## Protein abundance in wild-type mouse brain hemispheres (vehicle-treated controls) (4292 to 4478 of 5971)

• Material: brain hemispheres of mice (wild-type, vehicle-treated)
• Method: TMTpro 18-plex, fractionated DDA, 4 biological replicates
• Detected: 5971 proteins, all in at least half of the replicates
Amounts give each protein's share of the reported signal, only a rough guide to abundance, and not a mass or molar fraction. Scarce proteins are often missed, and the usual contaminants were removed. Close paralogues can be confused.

4292. Nsdhl Sterol-4-alpha-carboxylate 3-dehydrogenase, decarboxylating | 16 ppm
4293. Champ1 Chromosome alignment-maintaining phosphoprotein 1 | 16 ppm
4294. Aoc3 Amine oxidase [copper-containing] 3 | 16 ppm
4295. Chd5 Chromodomain-helicase-DNA-binding protein 5 | 16 ppm
4296. Kpna6 Importin subunit alpha-7 | 16 ppm
4297. Tk2 Thymidine kinase 2, mitochondrial | 16 ppm
4298. Unc13c Protein unc-13 homolog C | 16 ppm
4299. Cpeb4 Cytoplasmic polyadenylation element-binding protein 4 | 16 ppm
4300. Heph Hephaestin | 16 ppm
4301. Lzts3 Leucine zipper putative tumor suppressor 3 | 16 ppm
4302. Ccdc91 Coiled-coil domain-containing protein 91 | 16 ppm
4303. Itpk1 Inositol-tetrakisphosphate 1-kinase | 16 ppm
4304. Bod1 Biorientation of chromosomes in cell division protein 1 | 16 ppm
4305. Agpat1 1-acyl-sn-glycerol-3-phosphate acyltransferase alpha | 16 ppm
4306. Enc1 Ectoderm-neural cortex protein 1 | 16 ppm
4307. Ssu72 RNA polymerase II subunit A C-terminal domain phosphatase SSU72 | 16 ppm
4308. Tnpo1 Transportin-1 | 16 ppm
4309. Trim46 Tripartite motif-containing protein 46 | 16 ppm
4310. Brd3 Bromodomain-containing protein 3 | 16 ppm
4311. Chgb Secretogranin-1 | 16 ppm
4312. Bag3 BAG family molecular chaperone regulator 3 | 16 ppm
4313. Gnb4 Guanine nucleotide-binding protein subunit beta-4 | 16 ppm
4314. St8sia3 Alpha-N-acetylneuraminate alpha-2,8-sialyltransferase ST8SIA3 | 16 ppm
4315. Gabra2 Gamma-aminobutyric acid receptor subunit alpha-2 | 16 ppm
4316. Ago1 Protein argonaute-1 | 16 ppm
4317. Maea E3 ubiquitin-protein transferase MAEA | 16 ppm
4318. Pqbp1 Polyglutamine-binding protein 1 | 16 ppm
4319. Eif1a/Eif1ax Eukaryotic translation initiation factor 1A | 16 ppm
4320. Pds5a Sister chromatid cohesion protein PDS5 homolog A | 16 ppm
4321. Scrn2 Secernin-2 | 16 ppm
4322. Igsf9b Protein turtle homolog B | 16 ppm
4323. Miga2 Mitoguardin 2 | 16 ppm
4324. Sipa1l3 Signal-induced proliferation-associated 1-like protein 3 | 16 ppm
4325. Rc3h1 Roquin-1 | 16 ppm
4326. Gemin5 Gem-associated protein 5 | 16 ppm
4327. Sec61a2 Protein transport protein Sec61 subunit alpha isoform 2 | 16 ppm
4328. Tatdn1 Deoxyribonuclease TATDN1 | 16 ppm
4329. Cdk5rap3 CDK5 regulatory subunit-associated protein 3 | 16 ppm
4330. Scd2/Scd3/Scd1 Stearoyl-CoA desaturase 2 | 16 ppm
4331. Bag4 BAG family molecular chaperone regulator 4 | 16 ppm
4332. Ate1 Arginyl-tRNA--protein transferase 1 | 16 ppm
4333. Nudt19 Acyl-coenzyme A diphosphatase NUDT19 | 16 ppm
4334. Snap23 Synaptosomal-associated protein 23 | 16 ppm
4335. Fmod Fibromodulin | 16 ppm
4336. Gtf2a1 Transcription initiation factor IIA subunit 1 | 16 ppm
4337. Bbs5 BBSome complex member BBS5 | 16 ppm
4338. Capns1 Calpain small subunit 1 | 16 ppm
4339. Lsm12 Protein LSM12 | 16 ppm
4340. Rnf20 E3 ubiquitin-protein ligase BRE1A | 16 ppm
4341. Samd14 Sterile alpha motif domain-containing protein 14 | 16 ppm
4342. Dock11 Dedicator of cytokinesis protein 11 | 16 ppm
4343. Hscb Iron-sulfur cluster co-chaperone protein HscB | 16 ppm
4344. Camlg Guided entry of tail-anchored proteins factor CAMLG | 16 ppm
4345. Gpt Alanine aminotransferase 1 | 16 ppm
4346. Mettl26 Methyltransferase-like 26 | 16 ppm
4347. Rundc3b RUN domain-containing protein 3B | 16 ppm
4348. Mrpl9 Large ribosomal subunit protein bL9m | 16 ppm
4349. Dusp12 Dual specificity protein phosphatase 12 | 16 ppm
4350. Arsa Arylsulfatase A | 16 ppm
4351. Kcnj3 G protein-activated inward rectifier potassium channel 1 | 16 ppm
4352. Aasdhppt L-aminoadipate-semialdehyde dehydrogenase-phosphopantetheinyl transferase | 16 ppm
4353. Kcnn2 Small conductance calcium-activated potassium channel protein 2 | 16 ppm
4354. Nt5c1a Cytosolic 5'-nucleotidase 1A | 16 ppm
4355. Rabepk Rab9 effector protein with kelch motifs | 15 ppm
4356. Arhgef18 Rho guanine nucleotide exchange factor 18 | 15 ppm
4357. Os9 Protein OS-9 | 15 ppm
4358. Fhip2a FHF complex subunit HOOK interacting protein 2A | 15 ppm
4359. Lima1 LIM domain and actin-binding protein 1 | 15 ppm
4360. Borcs7 BLOC-1-related complex subunit 7 | 15 ppm
4361. Stk4 Serine/threonine-protein kinase 4 | 15 ppm
4362. Hars2 Histidine--tRNA ligase, mitochondrial | 15 ppm
4363. Gale UDP-glucose 4-epimerase | 15 ppm
4364. Papss2 Bifunctional 3'-phosphoadenosine 5'-phosphosulfate synthase 2 | 15 ppm
4365. Ano3 Anoctamin-3 | 15 ppm
4366. Eif2b3 Translation initiation factor eIF2B subunit gamma | 15 ppm
4367. Mrps23 Small ribosomal subunit protein mS23 | 15 ppm
4368. Sqstm1 Sequestosome-1 | 15 ppm
4369. Rasa2 Ras GTPase-activating protein 2 | 15 ppm
4370. Thnsl2 Threonine synthase-like 2 | 15 ppm
4371. Thumpd3 tRNA (guanine(6)-N(2))-methyltransferase THUMP3 | 15 ppm
4372. Mt3 Metallothionein-3 | 15 ppm
4373. Vamp1 Vesicle-associated membrane protein 1 | 15 ppm
4374. Ccdc9 Coiled-coil domain-containing protein 9 | 15 ppm
4375. Slc25a19 Mitochondrial thiamine pyrophosphate carrier | 15 ppm
4376. Eps8l2 Epidermal growth factor receptor kinase substrate 8-like protein 2 | 15 ppm
4377. Tomm20 Mitochondrial import receptor subunit TOM20 homolog | 15 ppm
4378. Acp2 Lysosomal acid phosphatase | 15 ppm
4379. Wdr6 tRNA (34-2'-O)-methyltransferase regulator WDR6 | 15 ppm
4380. Mtnd4 NADH-ubiquinone oxidoreductase chain 4 | 15 ppm
4381. Zfyve9 Zinc finger FYVE domain-containing protein | 15 ppm
4382. Ppig Peptidyl-prolyl cis-trans isomerase G | 15 ppm
4383. Erbin Erbin | 15 ppm
4384. Rab30 Ras-related protein Rab-30 | 15 ppm
4385. Tmco1 Calcium load-activated calcium channel | 15 ppm
4386. Ark2n Protein ARK2N | 15 ppm
4387. Slc38a9 Neutral amino acid transporter 9 | 15 ppm
4388. Nup35 Nucleoporin NUP35 | 15 ppm
4389. Ntmt1 N-terminal Xaa-Pro-Lys N-methyltransferase 1 | 15 ppm
4390. Ksr2 Kinase suppressor of Ras 2 | 15 ppm
4391. Slc43a2 Large neutral amino acids transporter small subunit 4 | 15 ppm
4392. Cops7b COP9 signalosome complex subunit 7b | 15 ppm
4393. Suox Sulfite oxidase, mitochondrial | 15 ppm
4394. Spock1 Testican-1 | 15 ppm
4395. Itgb2 Integrin beta-2 | 15 ppm
4396. Grik3 Glutamate receptor ionotropic, kainate 3 | 15 ppm
4397. Zfp37 Zinc finger protein 37 | 15 ppm
4398. Nipal3 NIPA-like protein 3 | 15 ppm
4399. Gtf3c3 General transcription factor IIIC, polypeptide 3 | 15 ppm
4400. Cdc42ep1 Cdc42 effector protein 1 | 15 ppm
4401. Matk Megakaryocyte-associated tyrosine-protein kinase | 15 ppm
4402. Mrps7 Small ribosomal subunit protein uS7m | 15 ppm
4403. Otub2 Ubiquitin thioesterase OTUB2 | 15 ppm
4404. Anapc4 Anaphase-promoting complex subunit 4 | 15 ppm
4405. Septin10 Septin-10 | 15 ppm
4406. 5730455P16Rik Protein Njmu-R1 | 15 ppm
4407. Aup1 Lipid droplet-regulating VLDL assembly factor AUP1 | 15 ppm
4408. Myof Myoferlin | 15 ppm
4409. Gjc3 Gap junction gamma-3 protein | 15 ppm
4410. Nrip3 Nuclear receptor-interacting protein 3 | 15 ppm
4411. Mcfd2 Multiple coagulation factor deficiency protein 2 homolog | 15 ppm
4412. Ccs Copper chaperone for superoxide dismutase | 15 ppm
4413. Mpc1 Mitochondrial pyruvate carrier 1 | 15 ppm
4414. Mrps30 Large ribosomal subunit protein mL65 | 15 ppm
4415. Sp4 Transcription factor Sp4 | 15 ppm
4416. Rtn2 Reticulon-2 | 15 ppm
4417. Trpm3 Transient receptor potential cation channel subfamily M member 3 | 15 ppm
4418. Ankrd13a Ankyrin repeat domain-containing protein 13A | 15 ppm
4419. Patj InaD-like protein | 15 ppm
4420. Get4 Golgi to ER traffic protein 4 homolog | 15 ppm
4421. Zpr1 Zinc finger protein ZPR1 | 15 ppm
4422. Mtres1 Mitochondrial transcription rescue factor 1 | 15 ppm
4423. Wdr59 GATOR2 complex protein WDR59 | 15 ppm
4424. Vps37c Vacuolar protein sorting-associated protein 37C | 15 ppm
4425. Dgkq Diacylglycerol kinase theta | 14 ppm
4426. Smndc1 Survival of motor neuron-related-splicing factor 30 | 14 ppm
4427. Slc35g2 Solute carrier family 35 member G2 | 14 ppm
4428. Zmym3 Zinc finger MYM-type protein 3 | 14 ppm
4429. Fermt3 Fermitin family homolog 3 | 14 ppm
4430. Thoc5 THO complex subunit 5 homolog | 14 ppm
4431. Rsf1 Remodeling and spacing factor 1 | 14 ppm
4432. Pde6d Retinal rod rhodopsin-sensitive cGMP 3',5'-cyclic phosphodiesterase subunit delta | 14 ppm
4433. Tspan14 Tetraspanin-14 | 14 ppm
4434. Tenm1 Teneurin-1 | 14 ppm
4435. Tsc22d4 TSC22 domain family protein 4 | 14 ppm
4436. Scrib Protein scribble homolog | 14 ppm
4437. Ppp4c Serine/threonine-protein phosphatase 4 catalytic subunit | 14 ppm
4438. Smc4 Structural maintenance of chromosomes protein 4 | 14 ppm
4439. Cyb5b Cytochrome b5 type B | 14 ppm
4440. Gne Bifunctional UDP-N-acetylglucosamine 2-epimerase/N-acetylmannosamine kinase | 14 ppm
4441. Specc1l Cytospin-A | 14 ppm
4442. Cers1 Ceramide synthase 1 | 14 ppm
4443. Fer Tyrosine-protein kinase Fer | 14 ppm
4444. Csad Cysteine sulfinic acid decarboxylase | 14 ppm
4445. Dzip3 E3 ubiquitin-protein ligase DZIP3 | 14 ppm
4446. Map4k2 Mitogen-activated protein kinase kinase kinase kinase 2 | 14 ppm
4447. Mpv17 Mitochondrial inner membrane protein Mpv17 | 14 ppm
4448. Pdlim3 PDZ and LIM domain protein 3 | 14 ppm
4449. Tsr2 Pre-rRNA-processing protein TSR2 homolog | 14 ppm
4450. Ublcp1 Ubiquitin-like domain-containing CTD phosphatase 1 | 14 ppm
4451. Cyp4x1 Cytochrome P450 4X1 | 14 ppm
4452. Tomm22 Mitochondrial import receptor subunit TOM22 homolog | 14 ppm
4453. Casp3 Caspase-3 | 14 ppm
4454. Tceal3 Transcription elongation factor A protein-like 3 | 14 ppm
4455. Slc4a7 Anion exchange protein | 14 ppm
4456. Setd1b Histone-lysine N-methyltransferase SETD1B | 14 ppm
4457. Bbs4 BBSome complex member BBS4 | 14 ppm
4458. Iqcb1 IQ calmodulin-binding motif-containing protein 1 | 14 ppm
4459. Acvr1b Activin receptor type-1B | 14 ppm
4460. Golga7 Golgin subfamily A member 7 | 14 ppm
4461. Susd2 Sushi domain-containing protein 2 | 14 ppm
4462. Pisd Phosphatidylserine decarboxylase proenzyme, mitochondrial | 14 ppm
4463. Armh3 Armadillo-like helical domain-containing protein 3 | 14 ppm
4464. Camk2n2 Calcium/calmodulin-dependent protein kinase II inhibitor 2 | 14 ppm
4465. Shd SH2 domain-containing adapter protein D | 14 ppm
4466. Dut Deoxyuridine 5'-triphosphate nucleotidohydrolase | 14 ppm
4467. Abcd2 ATP-binding cassette sub-family D member 2 | 14 ppm
4468. Sco2 Protein SCO2 homolog, mitochondrial | 14 ppm
4469. Rgs10 Regulator of G-protein signaling 10 | 14 ppm
4470. Rtkn Rhotekin | 14 ppm
4471. Cog3 Conserved oligomeric Golgi complex subunit 3 | 14 ppm
4472. Bcas2 Pre-mRNA-splicing factor SPF27 | 14 ppm
4473. Entpd3 Ectonucleoside triphosphate diphosphohydrolase 3 | 14 ppm
4474. Kiaa0319l Dyslexia-associated protein KIAA0319-like protein | 14 ppm
4475. Nxph1/Nxph2 Neurexophilin-1 | 14 ppm
4476. Gcat 2-amino-3-ketobutyrate coenzyme A ligase, mitochondrial | 14 ppm
4477. Mocs3 Adenylyltransferase and sulfurtransferase MOCS3 | 14 ppm
4478. Purg Purine-rich element-binding protein gamma | 14 ppm